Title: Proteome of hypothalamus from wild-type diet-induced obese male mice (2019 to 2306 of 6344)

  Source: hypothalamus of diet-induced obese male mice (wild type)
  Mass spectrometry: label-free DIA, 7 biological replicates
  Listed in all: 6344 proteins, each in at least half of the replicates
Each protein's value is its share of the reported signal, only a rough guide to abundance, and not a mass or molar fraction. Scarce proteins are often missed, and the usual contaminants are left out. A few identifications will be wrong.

Rank	Gene	Protein id	Name	Share (ppm)	Detected in
2019	Fam171a2	A2A699	Protein FAM171A2	57	7/7
2020	Syt7	A0A286YCR9	Isoform of Q9R0N7, Synaptotagmin-7	57	7/7
2021	Braf	P28028	Serine/threonine-protein kinase B-raf	57	7/7
2022	Txnrd2	Q9JLT4	Thioredoxin reductase 2, mitochondrial	57	7/7
2023	Usp30	Q3UN04	Ubiquitin carboxyl-terminal hydrolase 30	57	7/7
2024	Rcan1	Q9JHG6	Calcipressin-1	57	7/7
2025	Nherf1	P70441	Na(+)/H(+) exchange regulatory cofactor NHE-RF1	57	7/7
2026	Tjp2	Q9Z0U1	Tight junction protein 2	57	7/7
2027	Pspc1	Q8R326	Paraspeckle component 1	57	7/7
2028	Copb2	O55029	Coatomer subunit beta'	57	7/7
2029	As3mt	Q91WU5	Arsenite methyltransferase	57	7/7
2030	Dpp3	Q99KK7	Dipeptidyl peptidase 3	57	7/7
2031	Arhgap10	Q6Y5D8	Rho GTPase-activating protein 10	56	6/7
2032	Hypk	Q9CR41	Huntingtin-interacting protein K	56	7/7
2033	Sar1b	Q9CQC9	Small COPII coat GTPase SAR1B	56	7/7
2034	Eif2s1	Q6ZWX6	Eukaryotic translation initiation factor 2 subunit 1	56	7/7
2035	Hap1	O35668	Huntingtin-associated protein 1	56	7/7
2036	Slc7a10	P63115	Asc-type amino acid transporter 1	56	6/7
2037	Dag1	Q62165	Dystroglycan 1	56	7/7
2038	Pin1	Q9QUR7	Peptidyl-prolyl cis-trans isomerase NIMA-interacting 1	56	6/7
2039	Metap2	O08663	Methionine aminopeptidase 2	56	7/7
2040	Src	P05480	Proto-oncogene tyrosine-protein kinase Src	56	7/7
2041	Camsap3	Q80VC9	Calmodulin-regulated spectrin-associated protein 3	56	7/7
2042	Scamp3	O35609	Secretory carrier-associated membrane protein 3	56	7/7
2043	Clcn6	O35454	H(+)/Cl(-) exchange transporter 6	56	7/7
2044	Ephx1	Q9D379	Epoxide hydrolase 1	56	7/7
2045	Rragc	Q99K70	Ras-related GTP-binding protein C	56	7/7
2046	Iars1	Q8BU30	Isoleucine--tRNA ligase, cytoplasmic	56	7/7
2047	Mrpl45	Q9D0Q7	Large ribosomal subunit protein mL45	56	7/7
2048	Ppp1r9b	Q6R891	Neurabin-2	56	7/7
2049	Vcpip1	Q8CDG3	Deubiquitinating protein VCPIP1	56	7/7
2050	Sephs1	Q8BH69	Selenide, water dikinase 1	56	7/7
2051	Pmpca	Q9DC61	Mitochondrial-processing peptidase subunit alpha	56	7/7
2052	Nomo1	Q6GQT9	BOS complex subunit NOMO1	56	7/7
2053	Mbnl2	Q8C181	Muscleblind-like protein 2	56	7/7
2054	Cope	O89079	Coatomer subunit epsilon	56	7/7
2055	Eny2	Q9JIX0	Transcription and mRNA export factor ENY2	56	7/7
2056	Ptrhd1	D3Z4S3	Putative peptidyl-tRNA hydrolase PTRHD1	56	7/7
2057	Crbn	Q8C7D2	Protein cereblon	56	7/7
2058	Dip2a	Q8BWT5	Disco-interacting protein 2 homolog A	56	7/7
2059	Xpnpep1	Q3UE92	Isoform of Q6P1B1, Xaa-Pro aminopeptidase 1	56	7/7
2060	Vwa1	Q8R2Z5	von Willebrand factor A domain-containing protein 1	56	7/7
2061	Fut8	Q9WTS2	Alpha-(1,6)-fucosyltransferase	56	7/7
2062	Anxa3	O35639	Annexin A3	56	7/7
2063	Cnbp	P53996	CCHC-type zinc finger nucleic acid binding protein	56	7/7
2064	Blvrb	Q923D2	Flavin reductase (NADPH)	56	7/7
2065	Sqstm1	Q64337	Sequestosome-1	56	7/7
2066	Pfdn2	O70591	Prefoldin subunit 2	56	7/7
2067	Spire1	Q52KF3	Protein spire homolog 1	56	6/7
2068	Kctd16	Q5DTY9	BTB/POZ domain-containing protein KCTD16	56	6/7
2069	Psmb1	O09061	Proteasome subunit beta type-1	55	7/7
2070	Nt5m	Q8VCE6	5'(3')-deoxyribonucleotidase, mitochondrial	55	7/7
2071	Ces1d	Q8VCT4	Carboxylesterase 1D	55	7/7
2072	Rab11fip5	A0A0N4SW73	Isoform of Q8R361, Rab11 family-interacting protein 5	55	7/7
2073	Cbx3	P23198	Chromobox protein homolog 3	55	7/7
2074	Ighm	P01872	Immunoglobulin heavy constant mu	55	7/7
2075	Actr3b	Q641P0	Actin-related protein 3B	55	7/7
2076	Cspg4	Q8VHY0	Chondroitin sulfate proteoglycan 4	55	7/7
2077	Rps11	P62281	Small ribosomal subunit protein uS17	55	7/7
2078	Vbp1	P61759	Prefoldin subunit 3	55	7/7
2079	Vps18	Q8R307	Vacuolar protein sorting-associated protein 18 homolog	55	7/7
2080	Clvs1	Q9D4C9	Clavesin-1	55	7/7
2081	Chl1	P70232	Neural cell adhesion molecule L1-like protein	55	7/7
2082	Tjp1	B9EHJ3	Isoform of P39447, Tight junction protein ZO-1	55	7/7
2083	Vps16	Q920Q4	Vacuolar protein sorting-associated protein 16 homolog	55	7/7
2084	Nudt5	Q9JKX6	ADP-sugar pyrophosphatase	55	7/7
2085	Cenpv	Q9CXS4	Centromere protein V	55	7/7
2086	Exoc6b	A6H5Z3	Exocyst complex component 6B	55	7/7
2087	Pitpnm1	O35954	Membrane-associated phosphatidylinositol transfer protein 1	55	7/7
2088	Myl9	Q9CQ19	Myosin regulatory light polypeptide 9	55	7/7
2089	Ppp1r1b	Q60829	Protein phosphatase 1 regulatory subunit 1B	55	6/7
2090	Dnaja2	Q9QYJ0	DnaJ homolog subfamily A member 2	55	7/7
2091	Zc2hc1a	Q8BJH1	Zinc finger C2HC domain-containing protein 1A	55	7/7
2092	Upf1	Q9EPU0	Regulator of nonsense transcripts 1	55	7/7
2093	Rgs6	Q9Z2H2	Regulator of G-protein signaling 6	54	7/7
2094	Thtpa	Q8JZL3	Thiamine-triphosphatase	54	7/7
2095	Actr10	Q9QZB7	Actin-related protein 10	54	7/7
2096	Palm	Q9Z0P4	Paralemmin-1	54	7/7
2097	Aqp1	Q02013	Aquaporin-1	54	6/7
2098	Cacna2d2	Q6PHS9	Voltage-dependent calcium channel subunit alpha-2/delta-2	54	7/7
2099	Srrm2	Q8BTI8	Serine/arginine repetitive matrix protein 2	54	7/7
2100	Pex5l	F8SLQ1	Isoform of Q8C437, TPR_REGION domain-containing protein	54	7/7
2101	Gyg1	Q9R062	Glycogenin-1	54	7/7
2102	Rogdi	Q3TDK6	Protein rogdi homolog	54	6/7
2103	Dlgap4	B1AZP2	Disks large-associated protein 4	54	7/7
2104	Cat	P24270	Catalase	54	7/7
2105	Stam2	O88811	Signal transducing adapter molecule 2	54	7/7
2106	Phactr1	Q2M3X8	Phosphatase and actin regulator 1	54	7/7
2107	Rpl37a	P61514	Large ribosomal subunit protein eL43	54	7/7
2108	Rbm4/Rbm4b	Q8C7Q4	RNA-binding protein 4	54	4/7
2109	Banf1	O54962	Barrier-to-autointegration factor	54	7/7
2110	Tbcd	Q8BYA0	Tubulin-specific chaperone D	54	7/7
2111	Pdxdc1	Q99K01	Pyridoxal-dependent decarboxylase domain-containing protein 1	54	7/7
2112	Srsf11	E9Q6E5	RRM domain-containing protein	54	7/7
2113	Slc29a1	Q9JIM1	Equilibrative nucleoside transporter 1	54	6/7
2114	Adgrl1	E9Q3V9	Isoform of Q80TR1, Adhesion G protein-coupled receptor L1	54	7/7
2115	Stx4	P70452	Syntaxin-4	54	7/7
2116	Csde1	Q91W50	Cold shock domain-containing protein E1	54	7/7
2117	Thyn1	Q91YJ3	Thymocyte nuclear protein 1	54	7/7
2118	Rasgrp2	Q9QUG9	RAS guanyl-releasing protein 2	54	7/7
2119	Gnai1	B2RSH2	Guanine nucleotide-binding protein G(i) subunit alpha-1	54	7/7
2120	Cab39l	Q9DB16	Calcium-binding protein 39-like	54	7/7
2121	Cryzl1	Q921W4	Quinone oxidoreductase-like protein 1	54	7/7
2122	Psmd13	Q9WVJ2	26S proteasome non-ATPase regulatory subunit 13	54	7/7
2123	Lactb2	Q99KR3	Endoribonuclease LACTB2	53	7/7
2124	Grm3	Q9QYS2	Metabotropic glutamate receptor 3	53	7/7
2125	Ptma	P26350	Prothymosin alpha	53	7/7
2126	Gatm	Q9D964	Glycine amidinotransferase, mitochondrial	53	7/7
2127	Nln	Q91YP2	Neurolysin, mitochondrial	53	7/7
2128	Rps2	P25444	Small ribosomal subunit protein uS5	53	7/7
2129	Slmap	Q3URD3	Sarcolemmal membrane-associated protein	53	7/7
2130	Eif2s3x	Q9Z0N1	Eukaryotic translation initiation factor 2 subunit 3, X-linked	53	7/7
2131	Rab27b	Q99P58	Ras-related protein Rab-27B	53	7/7
2132	Cracdl	E9Q3M9	DUF4592 domain-containing protein	53	7/7
2133	Cbarp	Q66L44	Voltage-dependent calcium channel beta subunit-associated regulatory protein	53	7/7
2134	Gjb6	P70689	Gap junction beta-6 protein	53	6/7
2135	Gstt3	Q99L20	Glutathione S-transferase theta-3	53	7/7
2136	Dhx30	Q99PU8	ATP-dependent RNA helicase DHX30	53	7/7
2137	Ptpra	Q91V35	Isoform of P18052, Receptor-type tyrosine-protein phosphatase alpha	53	7/7
2138	Sptb	Q3UGX2	Isoform of P15508, Spectrin beta chain	53	7/7
2139	Lyrm7	Q9DA03	Complex III assembly factor LYRM7	53	7/7
2140	S100a1	Q91V77	Isoform of P56565, Protein S100	53	7/7
2141	Shc3	Q61120	SHC-transforming protein 3	53	7/7
2142	Gclc	P97494	Glutamate--cysteine ligase catalytic subunit	53	7/7
2143	Rabep1	O35551	Rab GTPase-binding effector protein 1	53	7/7
2144	Naa15	G3X8Y3	Isoform of Q80UM3, N-alpha-acetyltransferase 15, NatA auxiliary subunit	53	7/7
2145	Wdr13	Q91V09	WD repeat-containing protein 13	53	7/7
2146	Ttc19	Q8CC21	Tetratricopeptide repeat protein 19, mitochondrial	53	7/7
2147	Ppp1r12a	Q9DBR7	Protein phosphatase 1 regulatory subunit 12A	53	7/7
2148	Txndc9	Q9CQ79	Thioredoxin domain-containing protein 9	52	7/7
2149	Zfr2	E9Q5M4	DZF domain-containing protein	52	7/7
2150	Impdh2	P24547	Inosine-5'-monophosphate dehydrogenase 2	52	7/7
2151	Pkia	P63248	cAMP-dependent protein kinase inhibitor alpha	52	7/7
2152	Pycr3	Q9DCC4	Pyrroline-5-carboxylate reductase 3	52	7/7
2153	Tubg2	Q8VCK3	Tubulin gamma-2 chain	52	7/7
2154	Mterf2	Q8BKY8	Transcription termination factor 2, mitochondrial	52	7/7
2155	Bhmt	O35490	Betaine--homocysteine S-methyltransferase 1	52	5/7
2156	Bpgm	P15327	Bisphosphoglycerate mutase	52	7/7
2157	Rabgef1	Q9JM13	Rab5 GDP/GTP exchange factor	52	7/7
2158	Htt	P42859	Huntingtin	52	7/7
2159	QNG1	G3X8U3	Queuosine 5'-phosphate N-glycosylase/hydrolase	52	7/7
2160	Tecpr1	Q80VP0	Tectonin beta-propeller repeat-containing protein 1	52	7/7
2161	Commd5	A0A0R4J0U7	Isoform of Q8R395, COMM domain-containing protein 5	52	7/7
2162	Larp1	Q6ZQ58	La-related protein 1	52	7/7
2163	Lman1	Q9D0F3	Protein ERGIC-53	52	7/7
2164	Bsg	P18572	Basigin	52	7/7
2165	Abhd16a	Q9Z1Q2	Phosphatidylserine lipase ABHD16A	52	7/7
2166	Fgg	Q8VCM7	Fibrinogen gamma chain	52	7/7
2167	Lsm8	Q6ZWM4	U6 snRNA-associated Sm-like protein LSm8	52	6/7
2168	Mtmr2	Q9Z2D1	Phosphatidylinositol-3,5-bisphosphate 3-phosphatase MTMR2	52	7/7
2169	Trappc3	O55013	Trafficking protein particle complex subunit 3	52	7/7
2170	Plxnc1	Q9QZC2	Plexin-C1	52	7/7
2171	Ehd4	Q9EQP2	EH domain-containing protein 4	52	7/7
2172	Msra	Q9D6Y7	Mitochondrial peptide methionine sulfoxide reductase	52	7/7
2173	Tstd3	Q9D0B5	Thiosulfate sulfurtransferase/rhodanese-like domain-containing protein 3	52	7/7
2174	Babam2	Q8K3W0	BRISC and BRCA1-A complex member 2	52	7/7
2175	Nt5dc3	Q3UHB1	5'-nucleotidase domain-containing protein 3	52	7/7
2176	Fam241b	Q9D882	Protein FAM241B	52	6/7
2177	2310009B15Rik	D3Z1T2	Isoform of A0A0A6YWI4, RIKEN cDNA 2310009B15 gene	52	6/7
2178	Rhpn2	Q8BWR8	Rhophilin-2	52	7/7
2179	Dis3l2	Q8CI75	DIS3-like exonuclease 2	52	7/7
2180	Tomm40	Q9QYA2	Mitochondrial import receptor subunit TOM40 homolog	52	7/7
2181	Pdap1	Q3UHX2	28 kDa heat- and acid-stable phosphoprotein	51	7/7
2182	Vps13c	Q8BX70	Intermembrane lipid transfer protein VPS13C	51	7/7
2183	Lman2	Q9DBH5	Vesicular integral-membrane protein VIP36	51	7/7
2184	Rtcb	Q99LF4	RNA-splicing ligase RtcB homolog	51	7/7
2185	Sdf2	Q9DCT5	Stromal cell-derived factor 2	51	7/7
2186	Ssr4	Q62186	Translocon-associated protein subunit delta	51	7/7
2187	Cnksr2	Q80YA9	Connector enhancer of kinase suppressor of ras 2	51	7/7
2188	Pitpnm3	Q3UHE1	Membrane-associated phosphatidylinositol transfer protein 3	51	7/7
2189	Gprc5b	Q923Z0	G-protein coupled receptor family C group 5 member B	51	7/7
2190	Msi2	Q920Q6	RNA-binding protein Musashi homolog 2	51	7/7
2191	Magi1	Q6RHR9	Membrane-associated guanylate kinase, WW and PDZ domain-containing protein 1	51	7/7
2192	Lnpep	Q8C129	Leucyl-cystinyl aminopeptidase	51	7/7
2193	Pld3	O35405	5'-3' exonuclease PLD3	51	7/7
2194	Kctd8	Q50H33	BTB/POZ domain-containing protein KCTD8	51	7/7
2195	Commd1	Q8K4M5	COMM domain-containing protein 1	51	7/7
2196	Gcn1	E9PVA8	Stalled ribosome sensor GCN1	51	7/7
2197	Nudcd1	Q6PIP5	NudC domain-containing protein 1	51	7/7
2198	Nrdc	Q8BHG1	Nardilysin	51	7/7
2199	Atg2b	Q80XK6	Autophagy-related protein 2 homolog B	51	7/7
2200	Rheb	Q921J2	GTP-binding protein Rheb	51	7/7
2201	Cul4a	Q3TCH7	Cullin-4A	51	7/7
2202	Samhd1	Q60710	Deoxynucleoside triphosphate triphosphohydrolase SAMHD1	51	7/7
2203	Rock1	P70335	Rho-associated protein kinase 1	51	7/7
2204	Gcsh	Q91WK5	Glycine cleavage system H protein, mitochondrial	51	7/7
2205	Kif3a	P28741	Kinesin-like protein KIF3A	51	7/7
2206	Znf207	Q9JMD0	BUB3-interacting and GLEBS motif-containing protein ZNF207	51	7/7
2207	Cdc37	Q61081	Hsp90 co-chaperone Cdc37	51	7/7
2208	Atl2	Q6PA06	Atlastin-2	51	7/7
2209	Ampd3	O08739	AMP deaminase 3	51	7/7
2210	Elfn2	Q68FM6	Protein phosphatase 1 regulatory subunit 29	51	7/7
2211	Eci2	Q9WUR2	Enoyl-CoA delta isomerase 2	51	7/7
2212	Eef1e1	Q9D1M4	Eukaryotic translation elongation factor 1 epsilon-1	51	7/7
2213	Exosc9	Q9JHI7	Exosome complex component RRP45	51	6/7
2214	Pnpt1	Q8K1R3	Polyribonucleotide nucleotidyltransferase 1, mitochondrial	51	7/7
2215	Rpl4	Q9D8E6	Large ribosomal subunit protein uL4	50	7/7
2216	Atp6v1g2	Q9WTT4	V-type proton ATPase subunit G 2	50	7/7
2217	Dnaja1	P63037	DnaJ homolog subfamily A member 1	50	7/7
2218	Txnrd1	Q9JMH6	Thioredoxin reductase 1, cytoplasmic	50	7/7
2219	Clstn1	Q9EPL2	Calsyntenin-1	50	7/7
2220	Bub3	Q9WVA3	Mitotic checkpoint protein BUB3	50	7/7
2221	Apex1	P28352	DNA repair nuclease/redox regulator APEX1	50	7/7
2222	Aimp1	P31230	Aminoacyl tRNA synthase complex-interacting multifunctional protein 1	50	7/7
2223	Nop56	Q9D6Z1	Nucleolar protein 56	50	7/7
2224	Cul5	Q9D5V5	Cullin-5	50	7/7
2225	Mrpl58	Q8R035	Large ribosomal subunit protein mL62	50	7/7
2226	Gmps	Q3THK7	GMP synthase [glutamine-hydrolyzing]	50	7/7
2227	Madd	A2AGR0	Isoform of Q80U28, MAP kinase-activating death domain protein	50	7/7
2228	Cnr1	P47746	Cannabinoid receptor 1	50	7/7
2229	Rusf1	A0A0R4J0B5	Isoform of Q91W34, RUS family member 1	50	7/7
2230	Icam5	Q60625	Intercellular adhesion molecule 5	50	7/7
2231	Adam10	O35598	Disintegrin and metalloproteinase domain-containing protein 10	50	7/7
2232	Upf2	A2AT37	Regulator of nonsense transcripts 2	50	7/7
2233	Sec23ip	Q6NZC7	SEC23-interacting protein	50	7/7
2234	Pofut2	Q8VHI3	GDP-fucose protein O-fucosyltransferase 2	50	7/7
2235	Vwa8	Q8CC88	von Willebrand factor A domain-containing protein 8	50	7/7
2236	Nucb1	Q02819	Nucleobindin-1	50	7/7
2237	Afdn	Q9QZQ1	Afadin	50	7/7
2238	Pten	O08586	Phosphatidylinositol 3,4,5-trisphosphate 3-phosphatase and dual-specificity protein phosphatase PTEN	50	7/7
2239	Gba1	P17439	Lysosomal acid glucosylceramidase	50	7/7
2240	Iqsec3	Q3TES0	IQ motif and SEC7 domain-containing protein 3	50	7/7
2241	Fkbp8	O35465	Peptidyl-prolyl cis-trans isomerase FKBP8	50	7/7
2242	Yars1	Q91WQ3	Tyrosine--tRNA ligase, cytoplasmic	50	4/7
2243	Ankfy1	Q810B6	Rabankyrin-5	50	7/7
2244	Glipr2	Q9CYL5	Golgi-associated plant pathogenesis-related protein 1	50	7/7
2245	Rpp25l	Q99JH1	Ribonuclease P protein subunit p25-like protein	50	6/7
2246	Pde8a	O88502	High affinity cAMP-specific and IBMX-insensitive 3',5'-cyclic phosphodiesterase 8A	50	6/7
2247	Mboat7	Q8CHK3	Membrane-bound acylglycerophosphatidylinositol O-acyltransferase MBOAT7	50	7/7
2248	Mink1	Q9JM52	Misshapen-like kinase 1	49	7/7
2249	Washc5	Q8C2E7	WASH complex subunit 5	49	7/7
2250	Plcl2	Q8K394	Inactive phospholipase C-like protein 2	49	7/7
2251	Ralyl	Q8BTF8	RNA-binding Raly-like protein	49	7/7
2252	Syt6	Q9R0N8	Synaptotagmin-6	49	6/7
2253	Nudt2	P56380	Bis(5'-nucleosyl)-tetraphosphatase [asymmetrical]	49	7/7
2254	Cacna1e	Q61290	Voltage-dependent R-type calcium channel subunit alpha-1E	49	7/7
2255	Nsmf	Q99NF2	NMDA receptor synaptonuclear signaling and neuronal migration factor	49	7/7
2256	Fam210a	Q8BGY7	Protein FAM210A	49	7/7
2257	Dhrs4	Q99LB2	Dehydrogenase/reductase SDR family member 4	49	7/7
2258	Isoc1	Q91V64	Isochorismatase domain-containing protein 1	49	7/7
2259	Avl9	Q80U56	Late secretory pathway protein AVL9 homolog	49	7/7
2260	Slc30a9	Q5IRJ6	Proton-coupled zinc antiporter SLC30A9, mitochondrial	49	7/7
2261	Setd3	Q91WC0	Actin-histidine N-methyltransferase	49	7/7
2262	Clpb	Q60649	Mitochondrial disaggregase	49	7/7
2263	Tsc22d3	Q9Z2S7	TSC22 domain family protein 3	49	7/7
2264	Kcnj16	Q9Z307	Inward rectifier potassium channel 16	49	7/7
2265	Ppm1h	Q3UYC0	Protein phosphatase 1H	49	7/7
2266	Rap1gap	A2ALS5	Rap1 GTPase-activating protein 1	49	7/7
2267	Washc4	Q3UMB9	WASH complex subunit 4	49	7/7
2268	Znf326	O88291	DBIRD complex subunit ZNF326	49	7/7
2269	Ank1	Q02357	Ankyrin-1	49	7/7
2270	Prkca	Q4VA93	Isoform of P20444, Protein kinase C	49	7/7
2271	Commd9	Q8K2Q0	COMM domain-containing protein 9	49	7/7
2272	Hadh	Q61425	Hydroxyacyl-coenzyme A dehydrogenase, mitochondrial	49	7/7
2273	Pycr2	Q922Q4	Pyrroline-5-carboxylate reductase 2	49	7/7
2274	Ptpmt1	Q66GT5	Phosphatidylglycerophosphatase and protein-tyrosine phosphatase 1	49	6/7
2275	Lrrc59	Q922Q8	Leucine-rich repeat-containing protein 59	49	7/7
2276	Tmem160	Q9D938	Transmembrane protein 160	49	6/7
2277	Stim2	P83093	Stromal interaction molecule 2	49	7/7
2278	Csnk2a1	Q60737	Casein kinase II subunit alpha	49	7/7
2279	Mtx1	P47802	Metaxin-1	49	7/7
2280	Dtymk	P97930	Thymidylate kinase	49	7/7
2281	Nts	Q9D3P9	Neurotensin/neuromedin N	49	7/7
2282	Picalm	Q7M6Y3	Phosphatidylinositol-binding clathrin assembly protein	49	7/7
2283	Trim3	Q9R1R2	Tripartite motif-containing protein 3	49	7/7
2284	Elp3	Q9CZX0	Elongator complex protein 3	49	7/7
2285	Pabpc4	A3KFU5	Isoform of Q6PHQ9, Polyadenylate-binding protein	48	7/7
2286	Cyfip2	Q5SQX6	Cytoplasmic FMR1-interacting protein 2	48	7/7
2287	Poglut1	Q8BYB9	Protein O-glucosyltransferase 1	48	7/7
2288	Tbc1d13	Q8R3D1	TBC1 domain family member 13	48	7/7
2289	Htra1	Q9R118	Serine protease HTRA1	48	7/7
2290	Efnb3	O35393	Ephrin-B3	48	6/7
2291	Rapgef2	Q8CHG7	Rap guanine nucleotide exchange factor 2	48	7/7
2292	Bnip3l	Q9Z2F7	BCL2/adenovirus E1B 19 kDa protein-interacting protein 3-like	48	7/7
2293	Impdh1	P50096	Inosine-5'-monophosphate dehydrogenase 1	48	6/7
2294	Dagla	Q6WQJ1	Diacylglycerol lipase-alpha	48	6/7
2295	Slc22a23	Q3UHH2	Solute carrier family 22 member 23	48	7/7
2296	Fermt2	Q8CIB5	Fermitin family homolog 2	48	7/7
2297	Shroom2	A2ALU4	Protein Shroom2	48	7/7
2298	Sypl1	O09117	Synaptophysin-like protein 1	48	7/7
2299	Emc4	Q9CZX9	ER membrane protein complex subunit 4	48	6/7
2300	Ildr2	B5TVM2	Immunoglobulin-like domain-containing receptor 2	48	7/7
2301	Nrxn3	E9Q2X2	Isoform of Q6P9K9, Neurexin-3-beta	48	7/7
2302	Cbs	Q91WT9	Cystathionine beta-synthase	48	7/7
2303	Cpox	P36552	Oxygen-dependent coproporphyrinogen-III oxidase, mitochondrial	48	7/7
2304	Prpsap2	Q8R574	Phosphoribosyl pyrophosphate synthase-associated protein 2	48	7/7
2305	Rcn1	Q05186	Reticulocalbin-1	48	7/7
2306	Cdc42bpa	Q3UU96	Serine/threonine-protein kinase MRCK alpha	48	7/7